== Proteins in membrane extracts of differentiated human Caco-2 colon cancer cells (rows 1–239 of 2631) ==

Caco-2 is a human colorectal adenocarcinoma line that, once grown past confluence, differentiates into enterocyte-like cells with a brush border. Membrane proteins were extracted from differentiated Caco-2 cells and analysed by label-free mass spectrometry. The samples combine untreated controls, antibody-only and hydrogen peroxide controls, and cells labelled with an iron(III)-conjugated antibody against liver-intestine cadherin (CDH17). In that labelling, the iron catalyses oxidation of proteins close to the antibody's target. Some of the labelled cells had first been treated with kifunensine, an alpha-mannosidase inhibitor, or with a sialyltransferase inhibitor to change their glycosylation.

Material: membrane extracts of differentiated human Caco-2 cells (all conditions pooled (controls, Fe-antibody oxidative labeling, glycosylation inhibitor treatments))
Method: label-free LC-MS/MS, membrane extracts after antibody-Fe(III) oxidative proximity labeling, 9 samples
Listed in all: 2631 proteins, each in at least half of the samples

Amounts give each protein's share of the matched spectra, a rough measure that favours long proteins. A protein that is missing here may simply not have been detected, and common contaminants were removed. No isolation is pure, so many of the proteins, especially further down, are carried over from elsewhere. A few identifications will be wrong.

SLC2A3 (Solute carrier family 2, facilitated glucose transporter member 3) [P11169]	1.9%, annotated in: cell membrane and perikaryon
ACTB (Actin, cytoplasmic 1) [P60709]	1.4%, annotated in: cytoplasm and cytoskeleton
DSP (Desmoplakin) [P15924]	1.2%, annotated in: cell junction and desmosome
ATP1A1 (Sodium/potassium-transporting ATPase subunit alpha-1) [P05023]	0.94%, annotated in: cell membrane and basolateral cell membrane
KRT8 (Keratin, type II cytoskeletal 8) [P05787]	0.93%, annotated in: cytoplasm and nucleus
VDAC1 (Non-selective voltage-gated ion channel VDAC1) [P21796]	0.87%, annotated in: mitochondrion and cell membrane
SLC2A1 (Solute carrier family 2, facilitated glucose transporter member 1) [P11166]	0.75%, annotated in: cell membrane and melanosome
HSPD1 (60 kDa heat shock protein, mitochondrial) [P10809]	0.66%, annotated in: mitochondrion
CANX (Calnexin) [P27824]	0.65%, annotated in: endoplasmic reticulum and mitochondrion
KRT19 (Keratin, type I cytoskeletal 19) [P08727]	0.63%
RPN2 (Dolichyl-diphosphooligosaccharide--protein glycosyltransferase subunit 2) [P04844]	0.58%, annotated in: endoplasmic reticulum
CDH17 (Cadherin-17) [Q12864]	0.56%, annotated in: cell membrane
PRKDC (DNA-dependent protein kinase catalytic subunit) [P78527]	0.55%, annotated in: nucleus and nucleolus
KRT18 (Keratin, type I cytoskeletal 18) [P05783]	0.52%, annotated in: nucleus and cytoplasm
SPTBN1 (Spectrin beta chain, non-erythrocytic 1) [Q01082]	0.47%, annotated in: cytoplasm and cytoskeleton
PHB1 (Prohibitin 1) [P35232]	0.47%, annotated in: mitochondrion and nucleus
DYNC1H1 (Cytoplasmic dynein 1 heavy chain 1) [Q14204]	0.42%, annotated in: cytoplasm and cytoskeleton
SLC25A6 (ADP/ATP translocase 3) [P12236]	0.42%, annotated in: mitochondrion and membrane
PLEC (Plectin) [Q15149]	0.42%, annotated in: cytoplasm and cytoskeleton
RRBP1 (Ribosome-binding protein 1) [Q9P2E9]	0.41%, annotated in: endoplasmic reticulum
AHNAK (Neuroblast differentiation-associated protein AHNAK) [Q09666]	0.4%, annotated in: nucleus
RPN1 (Dolichyl-diphosphooligosaccharide--protein glycosyltransferase subunit 1) [P04843]	0.39%, annotated in: endoplasmic reticulum and melanosome
GANAB (Neutral alpha-glucosidase AB) [Q14697]	0.38%, annotated in: endoplasmic reticulum and Golgi
HSPA5 (Endoplasmic reticulum chaperone BiP) [P11021]	0.37%, annotated in: endoplasmic reticulum and melanosome
CLTC (Clathrin heavy chain 1) [Q00610]	0.35%, annotated in: cytoplasmic vesicle membrane and membrane
ITPR3 (Inositol 1,4,5-trisphosphate-gated calcium channel ITPR3) [Q14573]	0.35%, annotated in: endoplasmic reticulum and cytoplasmic vesicle
SPTAN1 (Spectrin alpha chain, non-erythrocytic 1) [Q13813]	0.34%, annotated in: cytoplasm and cytoskeleton
FLNB (Filamin-B) [O75369]	0.34%, annotated in: cytoplasm and cell cortex
DPP4 (Dipeptidyl peptidase 4) [P27487]	0.33%, annotated in: secreted and cell membrane
HSP90B1 (Endoplasmin) [P14625]	0.33%, annotated in: endoplasmic reticulum and sarcoplasmic reticulum lumen
GLG1 (Golgi apparatus protein 1) [Q92896]	0.33%, annotated in: Golgi and cytoplasm
POR (NADPH--cytochrome P450 reductase) [P16435]	0.33%, annotated in: endoplasmic reticulum
SLC3A2 (Amino acid transporter heavy chain SLC3A2) [P08195]	0.32%, annotated in: apical cell membrane and cell membrane
MYH9 (Myosin-9) [P35579]	0.32%, annotated in: cytoplasm and cytoskeleton
DDOST (Dolichyl-diphosphooligosaccharide--protein glycosyltransferase 48 kDa subunit) [P39656]	0.31%, annotated in: endoplasmic reticulum
MYOF (Myoferlin) [Q9NZM1]	0.31%, annotated in: cell membrane and nucleus
VIL1 (Villin-1) [P09327]	0.31%, annotated in: cytoplasm and cytoskeleton
ATP2A2 (Sarcoplasmic/endoplasmic reticulum calcium ATPase 2) [P16615]	0.31%, annotated in: endoplasmic reticulum and sarcoplasmic reticulum membrane
HADHA (Trifunctional enzyme subunit alpha, mitochondrial) [P40939]	0.3%, annotated in: mitochondrion
CTNND1 (Catenin delta-1) [O60716]	0.3%, annotated in: cell junction and adherens junction
VDAC2 (Non-selective voltage-gated ion channel VDAC2) [P45880]	0.29%, annotated in: mitochondrion and membrane
EEF1A1 (Elongation factor 1-alpha 1) [P68104]	0.29%, annotated in: cytoplasm and nucleus
SLC26A2 (Sulfate transporter) [P50443]	0.29%, annotated in: cell membrane and apical cell membrane
SLC25A13 (Electrogenic aspartate/glutamate antiporter SLC25A13, mitochondrial) [Q9UJS0]	0.29%, annotated in: mitochondrion
TFRC (Transferrin receptor protein 1) [P02786]	0.29%, annotated in: cell membrane and melanosome
DSG2 (Desmoglein-2) [Q14126]	0.29%, annotated in: cell membrane and cell junction
MGST3 (Glutathione S-transferase 3, mitochondrial) [O14880]	0.28%, annotated in: mitochondrion
MOGS (Mannosyl-oligosaccharide glucosidase) [Q13724]	0.27%, annotated in: endoplasmic reticulum
ATP5F1A (ATP synthase F(1) complex subunit alpha, mitochondrial) [P25705]	0.27%, annotated in: mitochondrion and cell membrane
ACSL5 (Long-chain-fatty-acid--CoA ligase 5) [Q9ULC5]	0.25%, annotated in: mitochondrion and endoplasmic reticulum
GLUD1 (Glutamate dehydrogenase 1, mitochondrial) [P00367]	0.25%, annotated in: mitochondrion and endoplasmic reticulum
SLC25A5 (ADP/ATP translocase 2) [P05141]	0.25%, annotated in: mitochondrion and membrane
SI (Sucrase-isomaltase, intestinal) [P14410]	0.25%, annotated in: apical cell membrane
SUSD2 (Sushi domain-containing protein 2) [Q9UGT4]	0.25%, annotated in: cell membrane
PDIA3 (Protein disulfide-isomerase A3) [P30101]	0.24%, annotated in: endoplasmic reticulum and melanosome
HNRNPM (Heterogeneous nuclear ribonucleoprotein M) [P52272]	0.24%, annotated in: nucleus and nucleolus
CALR (Calreticulin) [P27797]	0.24%, annotated in: endoplasmic reticulum and cytoplasm
IGF2R (Cation-independent mannose-6-phosphate receptor) [P11717]	0.24%, annotated in: Golgi and endosome membrane
IMMT (MICOS complex subunit MIC60) [Q16891]	0.23%, annotated in: mitochondrion
CKB (Creatine kinase B-type) [P12277]	0.23%, annotated in: cytoplasm and cytosol
PLXNB2 (Plexin-B2) [O15031]	0.23%, annotated in: cell membrane
ESYT1 (Extended synaptotagmin-1) [Q9BSJ8]	0.23%, annotated in: endoplasmic reticulum and cell membrane
CTNNA1 (Catenin alpha-1) [P35221]	0.23%, annotated in: cytoplasm and cytoskeleton
PON2 (Serum paraoxonase/arylesterase 2) [Q15165]	0.23%, annotated in: membrane
GPD2 (Glycerol-3-phosphate dehydrogenase, mitochondrial) [P43304]	0.22%, annotated in: mitochondrion
LRPPRC (Leucine-rich PPR motif-containing protein, mitochondrial) [P42704]	0.22%, annotated in: mitochondrion and nucleus
VAPA (Vesicle-associated membrane protein-associated protein A) [Q9P0L0]	0.22%, annotated in: endoplasmic reticulum and cell membrane
H3C1 (Histone H3.1) [P68431]	0.22%, annotated in: nucleus and chromosome
STT3A (Dolichyl-diphosphooligosaccharide--protein glycosyltransferase subunit STT3A) [P46977]	0.22%, annotated in: endoplasmic reticulum
MYO1D (Unconventional myosin-Id) [O94832]	0.22%, annotated in: cytoplasm and perikaryon
SERPINH1 (Serpin H1) [P50454]	0.22%, annotated in: endoplasmic reticulum
PHB2 (Prohibitin-2) [Q99623]	0.21%, annotated in: mitochondrion and cytoplasm
ILVBL (2-hydroxyacyl-CoA lyase 2) [A1L0T0]	0.21%, annotated in: endoplasmic reticulum
MYH14 (Myosin-14) [Q7Z406]	0.21%
GCN1 (Stalled ribosome sensor GCN1) [Q92616]	0.21%, annotated in: cytoplasm
ANXA2 (Annexin A2) [P07355]	0.21%, annotated in: secreted and extracellular space
ACTN4 (Alpha-actinin-4) [O43707]	0.21%, annotated in: nucleus and cytoplasm
LGALS3 (Galectin-3) [P17931]	0.21%, annotated in: cytoplasm and nucleus
IQGAP1 (Ras GTPase-activating-like protein IQGAP1) [P46940]	0.2%, annotated in: cell membrane and nucleus
P4HB (Protein disulfide-isomerase) [P07237]	0.2%, annotated in: endoplasmic reticulum and melanosome
CPD (Carboxypeptidase D) [O75976]	0.2%, annotated in: cell membrane
UQCRC1 (Cytochrome b-c1 complex subunit 1, mitochondrial) [P31930]	0.2%, annotated in: mitochondrion
EZR (Ezrin) [P15311]	0.2%, annotated in: apical cell membrane and cell projection
HSPA8 (Heat shock cognate 71 kDa protein) [P11142]	0.2%, annotated in: cytoplasm and melanosome
SLC25A3 (Solute carrier family 25 member 3) [Q00325]	0.2%, annotated in: mitochondrion
CDH1 (Cadherin-1) [P12830]	0.2%, annotated in: cell junction and adherens junction
TUBA1B (Tubulin alpha-1B chain) [P68363]	0.2%, annotated in: cytoplasm and cytoskeleton
TUBB (Tubulin beta chain) [P07437]	0.2%, annotated in: cytoplasm and cytoskeleton
CKAP4 (Cytoskeleton-associated protein 4) [Q07065]	0.19%, annotated in: endoplasmic reticulum and cell membrane
LMAN1 (Protein ERGIC-53) [P49257]	0.19%, annotated in: endoplasmic reticulum and Golgi
SEC61A1 (Protein transport protein Sec61 subunit alpha isoform 1) [P61619]	0.19%, annotated in: endoplasmic reticulum
ITGB1 (Integrin beta-1) [P05556]	0.19%, annotated in: cell membrane and cell projection
JUP (Junction plakoglobin) [P14923]	0.19%, annotated in: cell junction and adherens junction
CYP2S1 (Cytochrome P450 2S1) [Q96SQ9]	0.19%, annotated in: endoplasmic reticulum and microsome membrane
CES1 (Liver carboxylesterase 1) [P23141]	0.18%, annotated in: endoplasmic reticulum and cytoplasm
GAPDH (Glyceraldehyde-3-phosphate dehydrogenase) [P04406]	0.18%, annotated in: cytoplasm and cytosol
EPCAM (Epithelial cell adhesion molecule) [P16422]	0.18%, annotated in: lateral cell membrane and cell junction
H4C1 (Histone H4) [P62805]	0.18%, annotated in: nucleus and chromosome
NOMO2 (BOS complex subunit NOMO2) [Q5JPE7]	0.18%, detected in 6 of 9, annotated in: endoplasmic reticulum
ATP2B1 (Plasma membrane calcium-transporting ATPase 1) [P20020]	0.18%, annotated in: cell membrane and basolateral cell membrane
SFXN1 (Sideroflexin-1) [Q9H9B4]	0.18%, annotated in: mitochondrion
UQCRC2 (Cytochrome b-c1 complex subunit 2, mitochondrial) [P22695]	0.17%, annotated in: mitochondrion
KPNB1 (Importin subunit beta-1) [Q14974]	0.17%, annotated in: cytoplasm and nucleus
ATL3 (Atlastin-3) [Q6DD88]	0.17%, annotated in: endoplasmic reticulum
NUP210 (Nuclear pore membrane glycoprotein 210) [Q8TEM1]	0.16%, annotated in: nucleus and nuclear pore complex
FLNA (Filamin-A) [P21333]	0.16%, annotated in: cytoplasm and cell cortex
SLC25A24 (Mitochondrial adenyl nucleotide antiporter SLC25A24) [Q6NUK1]	0.16%, annotated in: mitochondrion
SLC27A2 (Long-chain fatty acid transport protein 2) [O14975]	0.16%, annotated in: endoplasmic reticulum and peroxisome
TM9SF3 (Transmembrane 9 superfamily member 3) [Q9HD45]	0.16%, annotated in: membrane
UFL1 (E3 UFM1-protein ligase 1) [O94874]	0.16%, annotated in: endoplasmic reticulum and cytoplasm
SCARB2 (Lysosome membrane protein 2) [Q14108]	0.16%, annotated in: lysosome
HIGD1A (HIG1 domain family member 1A, mitochondrial) [Q9Y241]	0.16%, annotated in: mitochondrion
HSPA9 (Stress-70 protein, mitochondrial) [P38646]	0.16%, annotated in: mitochondrion and nucleus
SGPL1 (Sphingosine-1-phosphate lyase 1) [O95470]	0.15%, annotated in: endoplasmic reticulum
ATP1B1 (Sodium/potassium-transporting ATPase subunit beta-1) [P05026]	0.15%, annotated in: cell membrane and apical cell membrane
STOML2 (Stomatin-like protein 2, mitochondrial) [Q9UJZ1]	0.15%, annotated in: cell membrane and mitochondrion
HEPH (Hephaestin) [Q9BQS7]	0.15%, annotated in: basolateral cell membrane
ACSL3 (Fatty acid CoA ligase Acsl3) [O95573]	0.15%, annotated in: mitochondrion and peroxisome
APMAP (Adipocyte plasma membrane-associated protein) [Q9HDC9]	0.15%, annotated in: membrane
PKP3 (Plakophilin-3) [Q9Y446]	0.15%, annotated in: nucleus and cell junction
PGRMC1 (Membrane-associated progesterone receptor component 1) [O00264]	0.15%, annotated in: microsome membrane and smooth endoplasmic reticulum membrane
LRRC59 (Leucine-rich repeat-containing protein 59) [Q96AG4]	0.15%, annotated in: microsome membrane and endoplasmic reticulum
MTCH2 (Mitochondrial carrier homolog 2) [Q9Y6C9]	0.15%, annotated in: mitochondrion
TOMM40 (Mitochondrial import receptor subunit TOM40 homolog) [O96008]	0.14%, annotated in: mitochondrion
EPHX1 (Epoxide hydrolase 1) [P07099]	0.14%, annotated in: microsome membrane and endoplasmic reticulum
RPS27A (Ubiquitin-ribosomal protein eS31 fusion protein) [P62979]	0.14%, detected in 8 of 9, annotated in: cytoplasm and nucleus
ESYT2 (Extended synaptotagmin-2) [A0FGR8]	0.14%, annotated in: cell membrane and endoplasmic reticulum
SACM1L (Phosphatidylinositol-3-phosphatase SAC1) [Q9NTJ5]	0.14%, annotated in: endoplasmic reticulum and Golgi
HSP90AB1 (Heat shock protein HSP 90-beta) [P08238]	0.14%, annotated in: cytoplasm and melanosome
LMNB1 (Lamin-B1) [P20700]	0.14%, annotated in: nucleus
LY75 (Lymphocyte antigen 75) [O60449]	0.14%, annotated in: membrane
AFG3L2 (Mitochondrial inner membrane m-AAA protease component AFG3L2) [Q9Y4W6]	0.14%, annotated in: mitochondrion
ASPH (Aspartyl/asparaginyl beta-hydroxylase) [Q12797]	0.14%, annotated in: endoplasmic reticulum and sarcoplasmic reticulum membrane
TOMM70 (Mitochondrial import receptor subunit TOM70) [O94826]	0.14%, annotated in: mitochondrion
IQGAP2 (Ras GTPase-activating-like protein IQGAP2) [Q13576]	0.14%
XRCC5 (X-ray repair cross-complementing protein 5) [P13010]	0.14%, annotated in: nucleus and nucleolus
PKP2 (Plakophilin-2) [Q99959]	0.14%, annotated in: nucleus and cell junction
HSD17B12 (Very-long-chain 3-oxoacyl-CoA reductase) [Q53GQ0]	0.13%, annotated in: endoplasmic reticulum
HNRNPU (Heterogeneous nuclear ribonucleoprotein U) [Q00839]	0.13%, annotated in: nucleus and chromosome
TUFM (Elongation factor Tu, mitochondrial) [P49411]	0.13%, annotated in: mitochondrion
H2AC11 (Histone H2A type 1) [P0C0S8]	0.13%, detected in 8 of 9, annotated in: nucleus and chromosome
ANO6 (Anoctamin-6) [Q4KMQ2]	0.13%, annotated in: cell membrane
ALDH18A1 (Delta-1-pyrroline-5-carboxylate synthase) [P54886]	0.13%, annotated in: mitochondrion
TMPO (Lamina-associated polypeptide 2, isoforms beta/gamma) [P42167]	0.13%, annotated in: nucleus and cytoplasm
MYO1B (Unconventional myosin-Ib) [O43795]	0.13%
BCAP31 (B-cell receptor-associated protein 31) [P51572]	0.13%, annotated in: endoplasmic reticulum
RPL3 (Large ribosomal subunit protein uL3) [P39023]	0.13%, annotated in: nucleus and nucleolus
GNAS (Guanine nucleotide-binding protein G(s) subunit alpha isoforms XLas) [Q5JWF2]	0.13%, annotated in: cell membrane and apical cell membrane
ANXA4 (Annexin A4) [P09525]	0.13%, annotated in: zymogen granule membrane
TMEM97 (Sigma intracellular receptor 2) [Q5BJF2]	0.13%, annotated in: rough endoplasmic reticulum membrane and nucleus
MAN2A1 (Alpha-mannosidase 2) [Q16706]	0.13%, annotated in: Golgi
LMAN2 (Vesicular integral-membrane protein VIP36) [Q12907]	0.13%, annotated in: endoplasmic reticulum and Golgi
PRKAR2A (cAMP-dependent protein kinase type II-alpha regulatory subunit) [P13861]	0.13%, annotated in: cytoplasm and cell membrane
ERLIN2 (Erlin-2) [O94905]	0.13%, annotated in: endoplasmic reticulum
TMED2 (Transmembrane emp24 domain-containing protein 2) [Q15363]	0.13%, annotated in: cytoplasmic vesicle membrane and cytoplasmic vesicle
CCDC47 (PAT complex subunit CCDC47) [Q96A33]	0.13%, annotated in: endoplasmic reticulum and rough endoplasmic reticulum membrane
CYB5B (Cytochrome b5 type B) [O43169]	0.12%, annotated in: mitochondrion
ATP5F1B (ATP synthase F(1) complex subunit beta, mitochondrial) [P06576]	0.12%, annotated in: mitochondrion
SURF4 (Surfeit locus protein 4) [O15260]	0.12%, annotated in: endoplasmic reticulum and Golgi
CYB5R3 (NADH-cytochrome b5 reductase 3) [P00387]	0.12%, annotated in: endoplasmic reticulum and mitochondrion
ERLIN1 (Erlin-1) [O75477]	0.12%, annotated in: endoplasmic reticulum
RHOA (Transforming protein RhoA) [P61586]	0.12%, annotated in: cell membrane and cytoplasm
TECR (Very-long-chain enoyl-CoA reductase) [Q9NZ01]	0.12%, annotated in: endoplasmic reticulum
EEF2 (Elongation factor 2) [P13639]	0.12%, annotated in: cytoplasm and nucleus
TBL2 (Transducin beta-like protein 2) [Q9Y4P3]	0.12%
HSPA1A/HSPA1B (Heat shock 70 kDa protein 1A) [P0DMV8]	0.12%, annotated in: cytoplasm and nucleus
DLAT (Dihydrolipoyllysine-residue acetyltransferase component of pyruvate dehydrogenase complex, mitochondrial) [P10515]	0.12%, annotated in: mitochondrion
FKBP11 (Peptidyl-prolyl cis-trans isomerase FKBP11) [Q9NYL4]	0.12%, annotated in: membrane
NUP205 (Nuclear pore complex protein Nup205) [Q92621]	0.12%, annotated in: nucleus and nuclear pore complex
RPL7A (Large ribosomal subunit protein eL8) [P62424]	0.12%, annotated in: cytoplasm
AGPS (Alkyldihydroxyacetonephosphate synthase, peroxisomal) [O00116]	0.12%, annotated in: peroxisome
SLC25A4 (ADP/ATP translocase 1) [P12235]	0.12%, annotated in: mitochondrion and membrane
ITGB4 (Integrin beta-4) [P16144]	0.12%, annotated in: cell membrane and cell junction
PDIA6 (Protein disulfide-isomerase A6) [Q15084]	0.12%, annotated in: endoplasmic reticulum and cell membrane
LIMA1 (LIM domain and actin-binding protein 1) [Q9UHB6]	0.12%, annotated in: cytoplasm and cell junction
PCYOX1 (Prenylcysteine oxidase 1) [Q9UHG3]	0.12%, annotated in: lysosome
HSD17B4 (Peroxisomal multifunctional enzyme type 2) [P51659]	0.12%, annotated in: peroxisome
FAF2 (FAS-associated factor 2) [Q96CS3]	0.11%, annotated in: cytoplasm and lipid droplet
ITGA2 (Integrin alpha-2) [P17301]	0.11%, annotated in: membrane
TM9SF4 (Transmembrane 9 superfamily member 4) [Q92544]	0.11%, annotated in: membrane and Golgi
RAB7A (Ras-related protein Rab-7a) [P51149]	0.11%, annotated in: cytoplasmic vesicle and phagosome membrane
H2BC12/H2BC12L/H2BC5/… (Histone H2B type 1-K) [O60814]	0.11%, detected in 6 of 9, annotated in: nucleus and chromosome
RPL8 (Large ribosomal subunit protein uL2) [P62917]	0.11%, annotated in: cytoplasm
PROM1 (Prominin-1) [O43490]	0.11%, annotated in: apical cell membrane and cell projection
ATAD3A (ATPase family AAA domain-containing protein 3A) [Q9NVI7]	0.11%, annotated in: mitochondrion
SLC25A1 (Tricarboxylate transport protein, mitochondrial) [P53007]	0.11%, annotated in: mitochondrion
RALB (Ras-related protein Ral-B) [P11234]	0.11%, annotated in: cell membrane and midbody
CSE1L (Exportin-2) [P55060]	0.11%, annotated in: cytoplasm and nucleus
LRP1 (Prolow-density lipoprotein receptor-related protein 1) [Q07954]	0.11%, annotated in: cell membrane and membrane
RPS5 (Small ribosomal subunit protein uS7) [P46782]	0.11%, annotated in: cytoplasm and nucleus
RPL4 (Large ribosomal subunit protein uL4) [P36578]	0.11%, annotated in: cytoplasm
POF1B (Protein POF1B) [Q8WVV4]	0.11%, annotated in: cell junction and tight junction
SEC63 (Translocation protein SEC63 homolog) [Q9UGP8]	0.11%, annotated in: endoplasmic reticulum
ABCD3 (ATP-binding cassette sub-family D member 3) [P28288]	0.11%, annotated in: peroxisome
TM9SF2 (Transmembrane 9 superfamily member 2) [Q99805]	0.11%, annotated in: endosome membrane and Golgi
CDHR5 (Cadherin-related family member 5) [Q9HBB8]	0.11%, annotated in: apical cell membrane and cell projection
LDHA (L-lactate dehydrogenase A chain) [P00338]	0.11%, annotated in: cytoplasm
TMED9 (Transmembrane emp24 domain-containing protein 9) [Q9BVK6]	0.11%, annotated in: endoplasmic reticulum and Golgi
SDHA (Succinate dehydrogenase [ubiquinone] flavoprotein subunit, mitochondrial) [P31040]	0.11%, annotated in: mitochondrion
BCAM (Basal cell adhesion molecule) [P50895]	0.11%, annotated in: cell membrane
SLC25A11 (Mitochondrial 2-oxoglutarate/malate carrier protein) [Q02978]	0.1%, annotated in: mitochondrion
HYOU1 (Hypoxia up-regulated protein 1) [Q9Y4L1]	0.1%, annotated in: endoplasmic reticulum
PKM (Pyruvate kinase PKM) [P14618]	0.1%, annotated in: cytoplasm and nucleus
VAPB (Vesicle-associated membrane protein-associated protein B/C) [O95292]	0.1%, annotated in: endoplasmic reticulum
UGGT1 (UDP-glucose:glycoprotein glucosyltransferase 1) [Q9NYU2]	0.1%, annotated in: endoplasmic reticulum
DHRS7 (Dehydrogenase/reductase SDR family member 7) [Q9Y394]	0.1%, annotated in: endoplasmic reticulum
MYO1A (Unconventional myosin-Ia) [Q9UBC5]	0.1%
EGFR (Epidermal growth factor receptor) [P00533]	0.1%, annotated in: cell membrane and endoplasmic reticulum
RAB1A (Ras-related protein Rab-1A) [P62820]	0.1%, annotated in: Golgi and endoplasmic reticulum
RDX (Radixin) [P35241]	0.1%, annotated in: cell membrane and cytoplasm
LBR (Delta(14)-sterol reductase LBR) [Q14739]	0.1%, annotated in: nucleus and endoplasmic reticulum
NNT (NAD(P) transhydrogenase, mitochondrial) [Q13423]	0.099%, annotated in: mitochondrion
ATP1B3 (Sodium/potassium-transporting ATPase subunit beta-3) [P54709]	0.099%, annotated in: apical cell membrane and basolateral cell membrane
ERMP1 (Endoplasmic reticulum metallopeptidase 1) [Q7Z2K6]	0.098%, annotated in: endoplasmic reticulum
RAB14 (Ras-related protein Rab-14) [P61106]	0.097%, annotated in: recycling endosome and early endosome membrane
HLA-A (HLA class I histocompatibility antigen, A alpha chain) [P04439]	0.096%, annotated in: cell membrane and endoplasmic reticulum
H3C15 (Histone H3.2) [Q71DI3]	0.096%, annotated in: nucleus and chromosome
SRPRA (Signal recognition particle receptor subunit alpha) [P08240]	0.096%, annotated in: endoplasmic reticulum
PDIA4 (Protein disulfide-isomerase A4) [P13667]	0.096%, annotated in: endoplasmic reticulum and melanosome
RPL9 (Large ribosomal subunit protein uL6) [P32969]	0.096%, annotated in: cytoplasm
FOLR1 (Folate receptor alpha) [P15328]	0.095%, annotated in: cell membrane and apical cell membrane
APLP2 (Amyloid beta precursor like protein 2) [Q06481]	0.095%, annotated in: cell membrane and nucleus
ATP13A1 (Endoplasmic reticulum transmembrane helix translocase) [Q9HD20]	0.094%, annotated in: endoplasmic reticulum
CYC1 (Cytochrome c1, heme protein, mitochondrial) [P08574]	0.094%, annotated in: mitochondrion
RPS4X (Small ribosomal subunit protein eS4, X isoform) [P62701]	0.094%, annotated in: cytoplasm and nucleus
ACBD5 (Acyl-CoA-binding domain-containing protein 5) [Q5T8D3]	0.093%, annotated in: peroxisome
EMC1 (ER membrane protein complex subunit 1) [Q8N766]	0.093%, annotated in: endoplasmic reticulum
RPL10 (Large ribosomal subunit protein uL16) [P27635]	0.093%, annotated in: cytoplasm
IARS2 (Isoleucine--tRNA ligase, mitochondrial) [Q9NSE4]	0.093%, annotated in: mitochondrion
RPL15 (Large ribosomal subunit protein eL15) [P61313]	0.092%, annotated in: cytoplasm
CTNNB1 (Catenin beta-1) [P35222]	0.092%, annotated in: cytoplasm and nucleus
MYO1C (Unconventional myosin-Ic) [O00159]	0.092%, annotated in: cytoplasm and nucleus
MTDH (Protein LYRIC) [Q86UE4]	0.091%, annotated in: endoplasmic reticulum and nucleus
GNB2 (Guanine nucleotide-binding protein G(I)/G(S)/G(T) subunit beta-2) [P62879]	0.091%, annotated in: cytoplasm and perinuclear region
ABCB6 (ATP-binding cassette sub-family B member 6) [Q9NP58]	0.091%, annotated in: cell membrane and mitochondrion
LPCAT2 (Lysophosphatidylcholine acyltransferase 2) [Q7L5N7]	0.09%, annotated in: endoplasmic reticulum and Golgi
CALM1 (Calmodulin) [P62158]	0.09%
TOMM20 (Mitochondrial import receptor subunit TOM20 homolog) [Q15388]	0.09%, annotated in: mitochondrion
SLC39A7 (Zinc transporter SLC39A7) [Q92504]	0.09%, annotated in: endoplasmic reticulum and Golgi

Intestinal differentiation markers rank high, including cadherin-17, villin-1 and dipeptidyl peptidase 4, together with the glucose transporters SLC2A3 and SLC2A1. The extract is a crude membrane fraction. ER glycosylation machinery (RPN1, RPN2, DDOST, GANAB, MOGS) and mitochondrial proteins (VDAC1, HSPD1, prohibitin 1) are as prominent as plasma-membrane proteins.